Title: LNPK – Endoplasmic reticulum junction formation protein lunapark in Homo sapiens (entries 1 to 285 of 856)

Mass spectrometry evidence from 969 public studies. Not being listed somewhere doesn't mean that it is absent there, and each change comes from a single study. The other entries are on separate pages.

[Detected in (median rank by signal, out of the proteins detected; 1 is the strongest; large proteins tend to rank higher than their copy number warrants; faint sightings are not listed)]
* 2-cell embryo	#620 of 6100 (1 study)
* diffuse intrinsic pontine glioma cells	#480 of 3300 (1 study)
* small airway	#460 of 2600 (1 study)
* muscle-tendon tissue	#570 of 3000 (1 study)
* germinal vesicle oocytes	#820 of 6000 (1 study)
* Flp-In T-REx 293 cells	#1000 of 8300 (1 study)
* medulloblastoma tumor	#1100 of 8300 (1 study)
* hepatic stellate cells	#990 of 6400 (1 study)
* prostate cancer organoids	#1100 of 7100 (1 study)
* oocytes	#580 of 1900 (1 study)
* iPSC-derived cortical neurons	#990 of 5500 (2 studies, 690 to 1300)
* adipocytes	#820 of 3700 (2 studies, 620 to 1000)
* N/TERT-1 keratinocytes	#1100 of 6900 (1 study)
* thoracic aorta	#1100 of 6800 (1 study)
* LGG275 astrocytoma cells	#1100 of 5300 (1 study)
* temporal artery	#960 of 4200 (1 study)
* substantia nigra	#1100 of 5000 (2 studies, 910 to 1200)
* iPSC-derived cardioids	#1000 of 4600 (1 study)
* telencephalic organoids	#1200 of 5900 (1 study)
* iPSC-derived astrocytes	#1300 of 6800 (4 studies, 1200 to 1900)
* iPSC-derived midbrain dopaminergic neurons	#1300 of 6800 (2 studies)
* synovial membrane	#1300 of 7000 (1 study)
* Purkinje cells	#940 of 3400 (1 study)
* temporal cortex	#1100 of 4800 (2 studies, 880 to 1400)
* HMC3 cells	#1500 of 8100 (2 studies, 1100 to 1900)
* dermal fibroblasts	#1200 of 5300 (10 studies, middle half 1100 to 1300)
* neurons	#1300 of 5800 (1 study)
* neural stem cells	#1600 of 8400 (2 studies, 1500 to 1600)
* OMM2.3 cells	#980 of 3300 (1 study)
* adrenal gland	#1400 of 6900 (2 studies, 1200 to 1700)
* SK-MEL-239 cells	#1200 of 4700 (1 study)
* A673 cells	#1300 of 5900 (2 studies, 1300 to 1400)
* aortic valve	#1100 of 3800 (1 study)
* glioma stem cells	#1500 of 7000 (3 studies, 1300 to 1600)
* melanoma tumor	#900 of 2700 (1 study)
* occipital artery	#1100 of 4200 (1 study)
* MFM223 and MDA-MB-231 cells	#1500 of 6900 (1 study)
* LM2 cells	#1500 of 7400 (1 study)
* skeletal muscle fibers	#760 of 1800 (5 studies, 500 to 1300)
* skin organoid epidermis	#1500 of 7100 (1 study)
* double-positive cells	#1400 of 5800 (1 study)
* articular chondrocytes	#1500 of 7200 (1 study)
* pluripotent stem cell-derived neurons	#1200 of 4100 (1 study)
* bile duct	#1200 of 4600 (1 study)
* SK-N-BE(2) cells	#1500 of 6600 (2 studies, 1300 to 1600)
* medulloblastoma	#1600 of 7700 (2 studies, 1100 to 2100)
* iPSC-derived cardiomyocytes	#1400 of 6000 (5 studies, 1200 to 2600)
* NB1 cells	#1700 of 8300 (2 studies, 1500 to 1900)
* fibroblasts (Homo sapiens with Murine respirovirus)	#1600 of 7300 (1 study)
* CD4+ T cells	#1600 of 7700 (2 studies)
* neutrophils	#1000 of 2900 (5 studies, 600 to 1500)
* bone marrow stromal cells	#1000 of 2800 (2 studies, 940 to 1100)
* blood	#1100 of 3400 (1 study)
* HFF-1 cells (Homo sapiens with Human betaherpesvirus 5)	#1400 of 5100 (1 study)
* proximal tubular epithelial cells	#1500 of 6400 (1 study)
* subcutaneous adipose tissue	#1200 of 3900 (3 studies, 1100 to 1600)
* SK-N-BE(2) cells (Homo sapiens with Human alphaherpesvirus 3)	#1400 of 5600 (1 study)
* foreskin fibroblasts	#1600 of 7200 (1 study)
* glioblastoma cells	#1400 of 5200 (4 studies, 1100 to 2900)
* 451Lu cells	#1200 of 4000 (1 study)
* bone marrow mesenchymal stromal cells	#1400 of 4800 (2 studies, 1200 to 1500)
* HBLAK cells	#960 of 2400 (1 study)
* synovial fibroblasts	#1500 of 6000 (1 study)
* ARPE-19 cells	#1600 of 6600 (2 studies, 1300 to 1900)
* differentiated neural progenitor cells	#1500 of 5900 (1 study)
* aortic smooth muscle cells	#1400 of 5300 (1 study)
* brain	#1400 of 4700 (5 studies, 950 to 1700)
* primary hepatocytes	#1500 of 5400 (2 studies, 1400 to 1500)
* MNT-1 cells	#1500 of 5800 (2 studies, 1300 to 1700)
* colon goblet cells	#1700 of 6800 (1 study)
* mesangial cells	#1700 of 6800 (1 study)
* colon submucosa/wall	#1100 of 3000 (1 study)
* U-87 MG cells	#1700 of 7400 (3 studies, 1400 to 2000)
* retina	#1300 of 4100 (2 studies)
* blood neutrophils	#1300 of 3800 (9 studies, middle half 960 to 1500)
* meibomian gland carcinoma cells	#1200 of 3800 (1 study)
* cholangiocytes	#1800 of 7500 (1 study)
* honeycomb cyst airway	#1200 of 3500 (1 study)
* interventricular septum	#1500 of 5400 (1 study)
* anterior lens capsule	#1500 of 5500 (1 study)
* 3D bone model	#1200 of 3300 (1 study)
* fibroblasts	#1700 of 6800 (5 studies, 1600 to 3100)
* paraganglioma	#1200 of 3500 (1 study)
* colorectal adenoma	#1500 of 5200 (2 studies, 1300 to 1700)
* Hs 578T cells	#1600 of 5800 (1 study)
* heart	#1400 of 4200 (3 studies, 1300 to 2200)
* H441 cells	#1900 of 7600 (3 studies, 1500 to 2400)
* VCaP cells	#1700 of 6300 (2 studies, 920 to 2500)
* myospheres	#1100 of 2500 (1 study)
* carotid atherosclerotic plaque	#1400 of 4400 (1 study)
* trigeminal ganglion	#1000 of 2300 (1 study)
* neuroblastoma cells	#1300 of 3800 (1 study)
* cortical organoids	#1500 of 4900 (3 studies, 1200 to 2000)
* mitral valve	#1200 of 3000 (1 study)
* retinal pigment epithelium	#1800 of 7100 (1 study)
* liver spheroids	#1700 of 5900 (1 study)
* T24 cells	#1900 of 7700 (2 studies, 1700 to 2100)
* CHP-212 cells	#980 of 1900 (1 study)
* iPSC-derived neural cells	#2000 of 8300 (1 study)
* breast tumor	#1500 of 4400 (6 studies, 1100 to 3200)
* jejunal enterocytes	#1800 of 6200 (1 study)
* iPSC-derived neurons	#1900 of 6900 (5 studies, 1200 to 2200)
* KURAMOCHI cells	#1600 of 5100 (1 study)
* low-density neutrophils	#1300 of 3200 (1 study)
* iPSC-derived microglia	#1800 of 6500 (3 studies, 1800 to 2900)
* cancer-associated fibroblasts	#1900 of 6700 (2 studies, 1300 to 2500)
* skin tumor	#1800 of 6500 (1 study)
* HFFF-TERT fibroblasts (Homo sapiens with Human betaherpesvirus 5)	#1900 of 7000 (2 studies, 1800 to 2000)
* patient-derived glioblastoma cells	#1500 of 4100 (1 study)
* valve interstitial cells	#2000 of 7600 (1 study)
* MEL202 R625G-DEG cells	#2100 of 7900 (1 study)
* cardiac fibroblasts	#1500 of 3900 (1 study)
* ABC-1 cells	#1300 of 3300 (1 study)
* iPSC-derived dopaminergic neurons	#2200 of 8800 (1 study)
* myotubes	#1400 of 3700 (2 studies, 900 to 1900)
* glioblastoma stem cells	#1200 of 2500 (1 study)
* sperm	#1700 of 5000 (5 studies, 850 to 2400)
* iPSC-derived neuronal cells	#2100 of 7600 (1 study)
* PC-3 cells	#1900 of 6400 (9 studies, middle half 1500 to 2500)
* heart left ventricle	#1800 of 5500 (3 studies, 1700 to 2000)
* cerebral organoids	#1900 of 6500 (6 studies, 830 to 3500)
* TT cells	#2100 of 8100 (1 study)
* Ewing sarcoma xenograft tumors (Homo sapiens with Mus musculus)	#1800 of 5600 (1 study)
* vertebra	#1800 of 5700 (1 study)
* placenta barrier model	#2000 of 7000 (1 study)
* MCF7 and T47D cells	#2100 of 7400 (1 study)
* hepatocytes	#1500 of 4100 (5 studies, 1100 to 1600)
* leukemic stem/progenitor cells	#2100 of 7800 (1 study)
* induced neurons	#1900 of 5900 (5 studies, 680 to 2200)
* LX-2 cells	#2100 of 7300 (2 studies, 1400 to 2800)
* prefrontal cortex	#2300 of 8500 (1 study)
* amnion	#1100 of 2100 (1 study)
* iris	#1300 of 2800 (1 study)
* BT-20 cells	#1900 of 6000 (2 studies, 1500 to 2400)
* infrarenal aorta	#1200 of 2300 (1 study)
* platelets	#1500 of 3500 (3 studies, 980 to 1600)
* UMRC-2 cells	#1200 of 2400 (1 study)
* SH-SY5Y cells	#2200 of 7500 (12 studies, middle half 1900 to 3300)
* WI-38 cells	#1300 of 2500 (1 study)
* HFF cells infected with parasites (Toxoplasma gondii with Homo sapiens)	#1600 of 4000 (1 study)
* carotid artery	#1200 of 2200 (1 study)
* Tig120 fibroblasts	#1500 of 3500 (1 study)
* femoral artery	#1500 of 3600 (1 study)
* OV231 cells	#2100 of 7200 (1 study)
* SK-MEL-28 cells	#2100 of 7000 (2 studies, 1800 to 2500)
* breast	#1900 of 5900 (3 studies, 1400 to 2800)
* monocyte-derived macrophages	#1900 of 5700 (7 studies, 1500 to 3600)
* SNU-387 cells	#2000 of 6300 (2 studies, 1500 to 2500)
* osteoblasts	#2100 of 7100 (1 study)
* BT40 cells	#1700 of 4600 (1 study)
* pancreas	#2000 of 6200 (3 studies, 780 to 3800)
* cultured cancer cells	#2300 of 8300 (1 study)
* iPSC-derived macrophages	#1900 of 5300 (3 studies, 950 to 2600)
* VL-17A cells	#2000 of 6100 (1 study)
* kidney tubular epithelial cells	#2400 of 9200 (1 study)
* KG-1a cells	#2000 of 6000 (1 study)
* U1 cells (Homo sapiens with Human immunodeficiency virus 1)	#2100 of 6400 (1 study)
* BE(2)-C cells	#1900 of 5400 (2 studies, 1800 to 1900)
* hTERT-BJ-5ta fibroblasts	#1200 of 2300 (1 study)
* NBL-S cells	#1600 of 3900 (1 study)
* perirhinal cortex	#1800 of 4900 (1 study)
* RCC4 cells	#2000 of 6300 (1 study)
* LPS141 cells	#2100 of 6600 (1 study)
* MDA-MB-435 cells	#1200 of 2000 (1 study)
* skeletal muscle	#1400 of 3000 (9 studies, middle half 1300 to 1400)
* HFFF-TERT fibroblasts (Homo sapiens with Vaccinia virus)	#2200 of 6900 (2 studies, 1900 to 2400)
* KGN cells	#1700 of 4100 (3 studies, 1600 to 2700)
* AC16 cells	#2100 of 6500 (2 studies, 1800 to 2300)
* NCI-H660 cells	#2500 of 9500 (1 study)
* lung adenocarcinoma cells	#2200 of 7100 (2 studies, 1600 to 2800)
* HFFF-TERT fibroblasts	#2200 of 6900 (2 studies, 2000 to 2400)
* HFFF-TERT fibroblasts (Homo sapiens with human cytomegalovirus)	#2200 of 7300 (1 study)
* entorhinal cortex	#1800 of 4800 (1 study)
* Huh7 cells (Homo sapiens with Poliovirus)	#1100 of 1800 (1 study)
* oral squamous cell carcinoma	#1800 of 4600 (1 study)
* SaOS-2 cells	#1900 of 5400 (2 studies, 1900 to 2000)
* glioblastoma tumor	#1500 of 3100 (1 study)
* epidermis	#1300 of 2300 (3 studies, 1200 to 1400)
* lentoid bodies	#2500 of 8700 (1 study)
* skin fibroblasts	#1700 of 3900 (8 studies, middle half 1200 to 1800)
* pleura	#2000 of 5500 (1 study)
* premotor cortex	#1600 of 3700 (1 study)
* RD cells	#2300 of 7700 (2 studies, 2000 to 2600)
* adipose tissue mast cells	#1400 of 3000 (1 study)
* Huh7 cells (Homo sapiens with Dengue virus)	#1100 of 1800 (1 study)
* lung tumor	#2200 of 6600 (3 studies, 1800 to 2900)
* Huh7 cells (Homo sapiens with Zika virus)	#1100 of 1800 (1 study)
* BxPC-3 cells	#1600 of 3400 (2 studies)
* U251 cells	#2000 of 5400 (3 studies, 1900 to 2500)
* dentate gyrus	#1900 of 4900 (1 study)
* pericytes (Homo sapiens with Severe acute respiratory syndrome coronavirus 2)	#2200 of 6500 (1 study)
* colon organoids	#2300 of 7500 (1 study)
* 22Rv1 cells	#2100 of 6000 (5 studies, 1600 to 3400)
* UPMM3 cells	#1500 of 3200 (1 study)
* olfactory bulb	#1600 of 3300 (1 study)
* OE33 cells	#2000 of 5500 (1 study)
* fibroblastic foci	#1400 of 2700 (1 study)
* KCNR cells	#2500 of 8700 (1 study)
* cerebral cortex	#2000 of 5500 (5 studies, 1300 to 2300)
* Merkel cell carcinoma xenograft tumor (Homo sapiens with Mus musculus)	#2800 of 11000 (1 study)
* WM239A cells	#2300 of 7200 (1 study)
* HT-29 cells	#2400 of 7500 (5 studies, 1900 to 3700)
* liver sinusoidal endothelial cells	#2300 of 6800 (1 study)
* A-498 cells	#2400 of 7400 (1 study)
* skeletal muscle myotubes	#1600 of 3400 (2 studies, 1400 to 1900)
* colorectal tumor	#2200 of 6100 (3 studies, 1800 to 2600)
* pericytes (Homo sapiens with Human immunodeficiency virus 1 with Severe acute respiratory syndrome coronavirus 2)	#2200 of 6500 (1 study)
* urothelial tumor cells	#1700 of 3700 (1 study)
* gastric cancer cell lines	#2400 of 7500 (1 study)
* cardiac microtissue	#1600 of 3300 (1 study)
* metastatic pancreatic ductal adenocarcinoma tumor	#2300 of 7000 (1 study)
* skull	#2000 of 5100 (1 study)
* pelvis	#2100 of 5400 (1 study)
* GAMG cells	#2300 of 7000 (2 studies, 2100 to 2600)
* induced hepatocytes	#2100 of 5900 (1 study)
* white matter	#1700 of 3600 (3 studies, 1600 to 2100)
* UPMD2 cells	#1600 of 3200 (1 study)
* granulosa cells	#1800 of 4000 (4 studies, 1100 to 2700)
* IGROV1 cells	#2000 of 5200 (1 study)
* cancer cell lines	#2300 of 6600 (1 study)
* bone marrow mesenchymal stem cells	#2100 of 5500 (2 studies, 2000 to 2200)
* brainstem	#1800 of 4000 (1 study)
* HepG2 cells	#2300 of 6400 (18 studies, middle half 2000 to 2600)
* skin mast cells	#1500 of 2900 (1 study)
* peripheral blood mononuclear cells	#2200 of 6100 (4 studies, 1600 to 2400)
* visceral adipose tissue	#1400 of 2400 (2 studies, 1100 to 1700)
* Caco-2 cells	#2200 of 6000 (2 studies, 1300 to 3200)
* mesenchymal stem cells	#2300 of 6300 (3 studies, 1000 to 3300)
* GP2d cells	#2300 of 6200 (1 study)
* iPSC-derived cardiac cells	#2400 of 6800 (1 study)
* pericytes	#2300 of 6500 (1 study)
* testis	#2200 of 5700 (1 study)
* cultured adipocytes	#2200 of 6000 (1 study)
* CaOV3 cells	#2000 of 5000 (1 study)
* melanoma	#2500 of 7300 (3 studies, 1900 to 2600)
* osteosarcoma cells	#2400 of 7100 (1 study)
* enteroids	#2300 of 6300 (1 study)
* astrocytes (Homo sapiens with Human immunodeficiency virus 1 with Severe acute respiratory syndrome coronavirus 2)	#2200 of 5600 (1 study)
* astrocytes	#2000 of 4800 (2 studies, 1900 to 2200)
* myoblasts (Homo sapiens with Zika virus)	#1700 of 3300 (1 study)
* liver metastasis	#2400 of 7000 (1 study)
* BT-474 cells	#2300 of 6100 (3 studies, 1600 to 2700)
* rectal cancer	#1800 of 4000 (1 study)
* HFF-1 cells	#2100 of 5400 (3 studies, 1700 to 2500)
* HFFF2 cells	#2400 of 6700 (1 study)
* liver	#2000 of 4800 (17 studies, middle half 1700 to 2300)
* nasal mucosa	#1900 of 4000 (1 study)
* hTERT RPE-1 cells	#2500 of 7100 (3 studies, 1200 to 2900)
* MCF-7 cells	#2500 of 6900 (15 studies, middle half 2100 to 2900)
* astrocytes (Homo sapiens with Severe acute respiratory syndrome coronavirus 2)	#2200 of 5600 (1 study)
* HL-60 cells	#2300 of 5800 (2 studies, 1900 to 2600)
* cardiac organoids	#2200 of 5200 (2 studies, 2100 to 2200)
* brown adipocytes	#1600 of 3100 (1 study)
* jejunal enteroids	#2400 of 6700 (1 study)
* RC-K8 cells	#2600 of 7800 (1 study)
* breast cell lines	#1400 of 2300 (1 study)
* ES-2 cells	#2100 of 4800 (1 study)
* jejunal mucosa	#2400 of 6400 (1 study)
* HaCaT cells	#2700 of 8400 (3 studies, 2500 to 4000)
* craniopharyngioma	#1800 of 3600 (1 study)
* brain organoids (Homo sapiens with Oropouche virus)	#2200 of 5200 (1 study)
* MCF10A cells	#2400 of 6300 (7 studies, 1800 to 3000)
* 1BR3-hTERT cells	#2600 of 7400 (1 study)
* pancreatic cancer cells	#2400 of 6300 (3 studies, 1300 to 3300)
* OPM-2 cells	#2700 of 8100 (1 study)
* UPMM2 cells	#1700 of 3000 (1 study)
* myoblasts	#1800 of 3400 (1 study)
* Huh7 cells	#2600 of 7400 (9 studies, middle half 2500 to 3400)
* NALM-6 cells	#2800 of 8100 (1 study)
* PEO1 cells	#2400 of 6300 (1 study)
* Mast97 cells	#2800 of 8700 (1 study)
* low-grade serous ovarian cancer cells	#1800 of 3400 (1 study)
* frontal lobe	#1700 of 3000 (1 study)
* cultured breast cell line	#2600 of 6900 (1 study)
* HEK293A cells	#2000 of 4400 (1 study)
* HEK293 cells	#2600 of 6900 (35 studies, middle half 2000 to 3000)
* coronary artery smooth muscle cells	#1800 of 3600 (2 studies, 1800 to 1900)
* pheochromocytoma cells	#1900 of 3600 (1 study)
* HT-1080 cells	#2800 of 8200 (3 studies, 2300 to 3200)
* QBI-293 cells	#2600 of 7000 (1 study)
* transplanted colon organoids	#2100 of 4700 (1 study)
* myocardium	#2400 of 6000 (1 study)
* OE19 cells	#1800 of 3200 (1 study)
* HFFF2 cells (Homo sapiens with Human betaherpesvirus 5)	#2600 of 6800 (1 study)
* PSN1 cells	#3000 of 8900 (1 study)